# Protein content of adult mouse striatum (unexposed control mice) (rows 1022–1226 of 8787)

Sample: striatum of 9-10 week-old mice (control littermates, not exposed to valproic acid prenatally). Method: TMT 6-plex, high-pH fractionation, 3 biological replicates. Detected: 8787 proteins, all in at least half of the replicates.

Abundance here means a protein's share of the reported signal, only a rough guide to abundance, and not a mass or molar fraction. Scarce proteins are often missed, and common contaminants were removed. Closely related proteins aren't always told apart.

1022. Cyb5r3  240 ppm
1023. Ajm1  240 ppm
1024. Lyst  240 ppm
1025. Rps2  240 ppm
1026. Hdgfl3  240 ppm
1027. Dmxl1  240 ppm
1028. Prkcd  240 ppm
1029. H2ac11  230 ppm
1030. Plxnd1  230 ppm
1031. Psmc4  230 ppm
1032. Uba6  230 ppm
1033. Rabggta  230 ppm
1034. Sf3b3  230 ppm
1035. H1-0  230 ppm
1036. Efhd2  230 ppm
1037. Hsd17b4  230 ppm
1038. Osbp  230 ppm
1039. Dync2h1  230 ppm
1040. Etfb  230 ppm
1041. Srp68  230 ppm
1042. Ablim1  230 ppm
1043. Myo9a  230 ppm
1044. App  230 ppm
1045. Pakap  230 ppm
1046. Usp8  230 ppm
1047. Wars1  230 ppm
1048. Diaph2  230 ppm
1049. Braf  230 ppm
1050. Ctbp1  230 ppm
1051. Hprt1  230 ppm
1052. Zfr  230 ppm
1053. Rpl6  230 ppm
1054. Slc6a3  230 ppm
1055. Prkar1a  230 ppm
1056. Prepl  230 ppm
1057. Dhx15  230 ppm
1058. Acsl1  230 ppm
1059. Sik3  230 ppm
1060. Tpm3  230 ppm
1061. Rps19  230 ppm
1062. Camk2d  230 ppm
1063. Rpl24  230 ppm
1064. Cacna2d2  230 ppm
1065. Vat1  230 ppm
1066. Tppp3  230 ppm
1067. Ermn  230 ppm
1068. Pmpca  230 ppm
1069. Ass1  230 ppm
1070. Trappc9  230 ppm
1071. Ipo5  230 ppm
1072. Plcg1  230 ppm
1073. Psma7  230 ppm
1074. Fxr1  230 ppm
1075. Gabbr2  230 ppm
1076. Psmc5  230 ppm
1077. Sart3  230 ppm
1078. Acin1  230 ppm
1079. Ddx17  230 ppm
1080. Fabp5  230 ppm
1081. Agrn  230 ppm
1082. Pikfyve  230 ppm
1083. Hdgf  230 ppm
1084. Ndufv2  230 ppm
1085. Rpl23a  230 ppm
1086. Clu  220 ppm
1087. Cyc1  220 ppm
1088. Adgrl3  220 ppm
1089. Ensa  220 ppm
1090. Ptprn2  220 ppm
1091. Lrrc47  220 ppm
1092. Ehbp1  220 ppm
1093. Arhgap44  220 ppm
1094. Tfam  220 ppm
1095. Pa2g4  220 ppm
1096. Csnk2a1  220 ppm
1097. Spag9  220 ppm
1098. Rcn1  220 ppm
1099. Vps26b  220 ppm
1100. Rnf214  220 ppm
1101. Ank1  220 ppm
1102. Bcap31  220 ppm
1103. Map7d1  220 ppm
1104. Gk  220 ppm
1105. Hook3  220 ppm
1106. Pak1  220 ppm
1107. Dnajc7  220 ppm
1108. Dync1li2  220 ppm
1109. Psmd12  220 ppm
1110. Atic  220 ppm
1111. Anln  220 ppm
1112. Ptpn5  220 ppm
1113. Inpp5a  220 ppm
1114. Aifm1  220 ppm
1115. Ilf3  220 ppm
1116. Mast3  220 ppm
1117. Acap2  220 ppm
1118. Cacnb2  220 ppm
1119. Impa1  220 ppm
1120. Dock7  220 ppm
1121. Scamp1  220 ppm
1122. Rab1b  220 ppm
1123. Fmn2  220 ppm
1124. Atp9a  220 ppm
1125. Exoc3  220 ppm
1126. Thsd7a  220 ppm
1127. Abcb1a  220 ppm
1128. Ppme1  220 ppm
1129. Map2k4  220 ppm
1130. Zc2hc1a  220 ppm
1131. Psmd13  220 ppm
1132. Strap  220 ppm
1133. Acaa2  220 ppm
1134. Plxnb1  220 ppm
1135. Prpf6  220 ppm
1136. Hmgb1  220 ppm
1137. Adh5  220 ppm
1138. Calcoco1  220 ppm
1139. Camsap3  220 ppm
1140. Exoc8  210 ppm
1141. Smarca2  210 ppm
1142. Robo2  210 ppm
1143. Marcks  210 ppm
1144. Dync1i2  210 ppm
1145. Map1s  210 ppm
1146. Cdk5  210 ppm
1147. Rpl34  210 ppm
1148. Cacna1a  210 ppm
1149. Ppp1r21  210 ppm
1150. Eif2s2  210 ppm
1151. Eif3l  210 ppm
1152. Mapk10  210 ppm
1153. Dnajc11  210 ppm
1154. Baz1b  210 ppm
1155. Limch1  210 ppm
1156. Erbin  210 ppm
1157. Fsd1  210 ppm
1158. Atxn2l  210 ppm
1159. Xpnpep1  210 ppm
1160. Wfs1  210 ppm
1161. Ralgapb  210 ppm
1162. Ecpas  210 ppm
1163. Cdc42  210 ppm
1164. Tsc2  210 ppm
1165. Adgrl1  210 ppm
1166. Znfx1  210 ppm
1167. Dnaja4  210 ppm
1168. Pdhx  210 ppm
1169. Mybbp1a  210 ppm
1170. Psap  210 ppm
1171. Nolc1  210 ppm
1172. Pfn2  210 ppm
1173. Dctn3  210 ppm
1174. Dlgap4  210 ppm
1175. Mtdh  210 ppm
1176. Sf3a1  210 ppm
1177. Cotl1  210 ppm
1178. Hcfc1  210 ppm
1179. Map3k5  210 ppm
1180. Exoc5  210 ppm
1181. Mat2a  210 ppm
1182. Rptor  210 ppm
1183. Nedd4l  210 ppm
1184. Rps10  210 ppm
1185. Smarca5  210 ppm
1186. Dnajc5  210 ppm
1187. Ide  210 ppm
1188. Tnik  210 ppm
1189. Prex1  210 ppm
1190. Aldh18a1  210 ppm
1191. Atg2b  210 ppm
1192. Gnaq  210 ppm
1193. Rbm14  210 ppm
1194. Mccc1  210 ppm
1195. Tfrc  210 ppm
1196. Atp6v1g2  210 ppm
1197. Rplp0  210 ppm
1198. Diras1  210 ppm
1199. Septin2  210 ppm
1200. Eif5b  210 ppm
1201. Hexb  210 ppm
1202. Ctnnd1  210 ppm
1203. Rheb  210 ppm
1204. Larp1  210 ppm
1205. Necab2  210 ppm
1206. Ddx46  210 ppm
1207. Nsfl1c  200 ppm
1208. Ppp2r5e  200 ppm
1209. Mrtfb  200 ppm
1210. Gart  200 ppm
1211. Aldh4a1  200 ppm
1212. Trim46  200 ppm
1213. Pkp4  200 ppm
1214. Hmox2  200 ppm
1215. Exoc6b  200 ppm
1216. Scai  200 ppm
1217. Psmb2  200 ppm
1218. Grm2  200 ppm
1219. Api5  200 ppm
1220. Sub1  200 ppm
1221. Uqcrq  200 ppm
1222. Ndufa13  200 ppm
1223. Srgap2  200 ppm
1224. Mprip  200 ppm
1225. Vps50  200 ppm
1226. Serpinb6  200 ppm